# PE 38:6

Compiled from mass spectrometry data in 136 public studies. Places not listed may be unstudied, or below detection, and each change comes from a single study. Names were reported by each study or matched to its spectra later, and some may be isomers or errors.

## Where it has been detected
* blood plasma (Homo sapiens)  19 studies
* liver (Mus musculus)  17 studies
* blood serum (Homo sapiens)  7 studies
* blood serum (Mus musculus)  7 studies
* blood plasma (Mus musculus)  6 studies
* cerebral cortex (Mus musculus)  4 studies
* blood plasma (Rattus norvegicus)  4 studies
* brain (Mus musculus)  3 studies
* skeletal muscle (Mus musculus)  3 studies
* kidney (Mus musculus)  3 studies
* retina (Mus musculus)  3 studies
* sciatic nerve (Mus musculus)  3 studies
* HEK293 cells (Homo sapiens)  2 studies
* Huh-7 Lok cells (Homo sapiens)  2 studies
* liver (Homo sapiens)  2 studies
* feces (Mus musculus)  2 studies
* heart (Mus musculus)  2 studies
* peritoneal macrophages (Mus musculus)  2 studies
* bone marrow-derived macrophages (Mus musculus)  2 studies
* cecal contents (Mus musculus)  2 studies
* basal ganglia (Mus musculus)  2 studies
* cerebellum (Mus musculus)  2 studies
* hippocampus (Mus musculus)  2 studies
* hypothalamus (Mus musculus)  2 studies
* medulla (Mus musculus)  2 studies
* midbrain (Mus musculus)  2 studies
* olfactory bulb (Mus musculus)  2 studies
* pons (Mus musculus)  2 studies
* thalamus (Mus musculus)  2 studies
* lung airways (Mus musculus)  2 studies
* lung (Mus musculus)  2 studies
* right ventricle (Ovis aries)  2 studies
* colon (Rattus norvegicus)  2 studies
* eggs (Aedes albopictus)  1 study
* leaf (Arabidopsis thaliana)  1 study
* root (Arabidopsis thaliana)  1 study
* blood plasma (Bos taurus)  1 study
* uterine flush (Bos taurus)  1 study
* duodenum (Canis lupus familiaris)  1 study
* ileum (Canis lupus familiaris)  1 study
* colon (Canis lupus familiaris)  1 study
* blood plasma (Canis lupus familiaris)  1 study
* skeletal muscle (Danio rerio)  1 study
* larva (Danio rerio)  1 study
* head (Drosophila melanogaster)  1 study
* whole body (Haemonchus contortus)  1 study
* urine (Homo sapiens)  1 study
* kidney (Homo sapiens)  1 study
* Huh7 cells (Homo sapiens)  1 study
* vitreous humor (Homo sapiens)  1 study
* subcutaneous adipose tissue (Homo sapiens)  1 study
* GSC 8-11 cells (Homo sapiens)  1 study
* pancreatic cyst fluid (Homo sapiens)  1 study
* skeletal muscle (Homo sapiens)  1 study
* muscle (Homo sapiens)  1 study
* K562 cells (Homo sapiens)  1 study
* BT-549 cells (Homo sapiens)  1 study
* prostate (Homo sapiens)  1 study
* 22Rv1 cells (Homo sapiens)  1 study
* BE(1)N cells (Homo sapiens)  1 study
* BE(2) cells (Homo sapiens)  1 study
* CHLA-122 cells (Homo sapiens)  1 study
* CHLA-136 cells (Homo sapiens)  1 study
* CHLA-15 cells (Homo sapiens)  1 study
* CHLA-20 cells (Homo sapiens)  1 study
* COG-N-144 cells (Homo sapiens)  1 study
* COG-N-145 cells (Homo sapiens)  1 study
* hepatocytes (Homo sapiens)  1 study
* umbilical cord blood plasma (Homo sapiens)  1 study
* cord blood plasma (Homo sapiens)  1 study
* HOG cells (Homo sapiens)  1 study
* brain organoids (Homo sapiens)  1 study
* HEK293T cells (Homo sapiens)  1 study
* neutrophils (Homo sapiens)  1 study
* thyroid (Homo sapiens)  1 study
* hippocampus (Homo sapiens)  1 study
* iPSC-derived microglia (Homo sapiens)  1 study
* frontal cortex (Homo sapiens)  1 study
* microglia (Homo sapiens)  1 study
* A549 cells (Homo sapiens)  1 study
* juvenile whole animal (Metacarcinus magister)  1 study
* whole animal (Metacarcinus magister)  1 study
* ear skin (Mus musculus)  1 study
* eye (Mus musculus)  1 study
* small intestine (Mus musculus)  1 study
* white adipose tissue (Mus musculus)  1 study
* embryonic fibroblasts (Mus musculus)  1 study
* embryonic stem cells (Mus musculus)  1 study
* induced pluripotent stem cells (Mus musculus)  1 study
* epididymal white adipose tissue (Mus musculus)  1 study
* intestine (Mus musculus)  1 study
* proximal small intestine (Mus musculus)  1 study
* distal small intestine (Mus musculus)  1 study
* gastric antrum (Mus musculus)  1 study
* gastric corpus (Mus musculus)  1 study
* dorsal root ganglion (Mus musculus)  1 study
* macrophages (Mus musculus)  1 study
* epididymal adipose tissue (Mus musculus)  1 study
* RAW264.7 cells (Mus musculus)  1 study
* entorhinal cortex (Mus musculus)  1 study
* primary visual cortex (Mus musculus)  1 study
* cortical neurons (Mus musculus)  1 study
* activated B cells (Mus musculus)  1 study
* CH12 cells (Mus musculus)  1 study
* blood serum (Mus musculus with Toxoplasma gondii)  1 study
* lung (Mus musculus with Mycobacterium tuberculosis)  1 study
* spinal cord (Mus musculus)  1 study
* mPDAC1 cells (Mus musculus)  1 study
* pancreatic cancer cells (Mus musculus)  1 study
* embryonic cerebral cortex (Mus musculus)  1 study
* CD4+ T cells (Mus musculus)  1 study
* portal vein plasma (Mus musculus)  1 study
* microglia (Mus musculus)  1 study
* cortex (Mus musculus)  1 study
* supraspinatus muscle (Rattus norvegicus)  1 study
* distal colon (Rattus norvegicus)  1 study
* intestinal neoplasm (Rattus norvegicus)  1 study
* blood serum (Rattus norvegicus)  1 study
* hippocampus (Rattus norvegicus)  1 study
* cortex (Rattus norvegicus)  1 study
* hypothalamus (Rattus norvegicus)  1 study
* gastrocnemius muscle (Rattus norvegicus)  1 study
* skeletal muscle (vastus lateralis) (Rattus norvegicus)  1 study
* heart (Rattus norvegicus)  1 study
* kidney (Rattus norvegicus)  1 study
* adrenal gland (Rattus norvegicus)  1 study
* spleen (Rattus norvegicus)  1 study
* ovary (Rattus norvegicus)  1 study
* lung (Rattus norvegicus)  1 study
* small intestine (Rattus norvegicus)  1 study
* liver (Rattus norvegicus)  1 study
* brown adipose tissue (Rattus norvegicus)  1 study
* white adipose tissue (Rattus norvegicus)  1 study
* vena cava (Rattus norvegicus)  1 study
* adult female worms (Schistosoma mansoni)  1 study
* cultured cells (Trypanosoma brucei brucei)  1 study

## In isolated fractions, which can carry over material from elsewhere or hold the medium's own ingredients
* corpus luteum, lipid droplets (Bos taurus)  1 study
* blood plasma, HDL (Homo sapiens)  1 study
* HT-29 cells, culture medium (Homo sapiens)  1 study
* Caco-2 cells, culture medium (Homo sapiens)  1 study
* frontal cortex, extracellular vesicles (Homo sapiens)  1 study
* gastric corpus, isolated glands (Mus musculus)  1 study
* RAW264.7 cells, dense microsomes (Mus musculus)  1 study
* RAW264.7 cells, mitochondria (Mus musculus)  1 study
* RAW264.7 cells, nucleus (Mus musculus)  1 study
* RAW264.7 cells, plasma membrane (Mus musculus)  1 study
* skeletal muscle, mitochondria (Mus musculus)  1 study
* gastrocnemius muscle, mitochondria (Rattus norvegicus)  1 study

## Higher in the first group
* ascorbate vs no ascorbate (24 h) [unpaired adult female Schistosoma mansoni worms cultured in vitro]: 2× (n=5)
* diet reversal to 10% fat vs continued high-fat diet, at 24 weeks [blood plasma of male C57BL/6 mice]: 1.7× (n=8)
* prednisolone (3 days) vs before treatment [blood plasma of fasted adult Beagle dogs in the prednisolone study]: 1.8× (n=8)
* delivery vs first trimester [maternal blood plasma from pregnant women]: 1.8× (n=56)
* delivery vs first trimester [plasma of pregnant women]: 1.6× (n=44)
* deoxycholic acid in drinking water vs plain water, both on high-fat diet [serum of adult male C57BL/6 mice]: 1.6× (n=11)
* TgLC vs TgL mice after tamoxifen, both fasted [serum of adult mice]: 2.5× (n=4)
* Fads2 knockout vs wild type [brain of 8-10 week old male C57BL/6J mice]: 1.5× (n=3)
* high-fat diet (placebo water) vs chow diet [cecal contents of 129S6/SvEvTac mice]: 6.2× (n=4)
* vancomycin vs placebo, both on high-fat diet [cecal contents of C57BL/6J mice]: 3.9× (n=4)
* fish oil vs control [colon of rats]: 3.1× (n=3)
* fish oil vs no fish oil, both with AOM [colon of rats]: 2.7× (n=3)
* fish oil vs no fish oil, without tumor [distal colon of rats]: 1.9× (n=3)
* ndufs2-/- vs wild type [whole 7-day-old zebrafish larvae]: 1.8× (n=3)
* Fads2 knockout vs wild type [liver of 8-10 week old male C57BL/6J mice]: 1.6× (n=3)
* APP knock-in vs no APP knock-in, wild-type Gpr34, 16 months old [FACS-sorted microglia from brains of mice]: 1.6× (n=6)
* lipid-depleted vs lipid-replete serum, in RPMI [KrasG12D; Trp53-null mouse pancreatic ductal adenocarcinoma cells (mPDAC1) cultured in RPMI-1640]: 4.1× (n=3)
* lipid-depleted vs lipid-replete serum, in TIFM [KrasG12D; Trp53-null mouse pancreatic ductal adenocarcinoma cells (mPDAC1) cultured in TIFM]: 3.9× (n=3)
* arginine supplementation (1.149 mM) vs none, in TIFM with lipid-replete serum [KrasG12D; Trp53-null mouse pancreatic ductal adenocarcinoma cells (mPDAC1) cultured in TIFM supplemented with 1.149 mM arginine vs KrasG12D; Trp53-null mouse pancreatic ductal adenocarcinoma cells (mPDAC1) cultured in TIFM]: 1.9× (n=3)
* high cholesterol/high fat diet vs normal diet, both Ldlr knockout [thioglycollate-elicited peritoneal macrophages of male mice]: 1.7× (n=9)
* Ldlr knockout vs wild type, both on high cholesterol/high fat diet [thioglycollate-elicited peritoneal macrophages of male mice]: 1.6× (n=9)

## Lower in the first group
* high-fat diet vs control diet, at 24 weeks [blood plasma of male C57BL/6 mice]: 1.6× (n=8)
* high-fat diet with placebo vs chow diet [plasma of C57BL/6J mice from Jackson Laboratory]: 1.9× (n=3)
* high-fat diet with placebo vs chow diet [plasma of 129S1/SvImJ mice from Jackson Laboratory]: 1.6× (n=4)
* high-fat diet with placebo vs chow diet [plasma of 129S6/SvEvTac mice from Taconic Farms]: 2× (n=4)
* cirrhosis vs normal liver histology [blood plasma from adult patients undergoing surgery]: 2.1× (n=20)
* 8 weeks of endurance treadmill training vs 8 weeks sedentary control [blood plasma of adult male F344 rats]: 1.8× (n=5)
* lauric acid-rich diet vs normal chow, both with vehicle [plasma of female mice with experimental autoimmune encephalomyelitis]: 3.6× (n=9)
* high-fat diet vs low-fat control diet, after meal [blood plasma of rats fed a high-fat diet vs blood plasma of rats fed a low-fat control diet]: 1.5× (n=10)
* trans vs cis unsaturated high-fat diet [blood plasma of Ldlr-/- mice fed a high-fat diet enriched in trans unsaturated fatty acids vs blood plasma of Ldlr-/- mice fed a high-fat diet enriched in cis unsaturated fatty acids]: 2.1× (n=10)
* high-fat diet vs chow diet, both with plain water [serum of adult male C57BL/6 mice]: 2.6× (n=11)
* high-fat diet (placebo water) vs chow diet [cecal contents of C57BL/6J mice]: 3.2× (n=3)
* 10 days after rotator cuff tear vs before tear [left supraspinatus muscle of rats]: 2.3× (n=5)

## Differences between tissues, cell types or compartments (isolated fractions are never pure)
* cerebellum vs cerebral cortex [brain regions of 92-week-old wild-type C57BL/6N mice]: 1.6× lower (n=16)
* liver vs kidney, both saline-treated [Mus musculus]: 3.5× lower (n=5)